== ABHD16A, abhydrolase domain containing 16A, Equus caballus [ENSECAP00000011732] ==

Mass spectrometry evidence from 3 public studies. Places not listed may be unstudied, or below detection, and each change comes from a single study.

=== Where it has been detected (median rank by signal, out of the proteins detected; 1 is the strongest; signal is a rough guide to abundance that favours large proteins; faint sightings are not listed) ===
  left ventricle	no. 1300 of 4500 (1 study)
  right ventricle	no. 1500 of 4600 (1 study)
  left atrium	no. 1500 of 3100 (3 studies, 1300 to 1600)
  right atrium	no. 1800 of 3900 (2 studies, 1500 to 2000)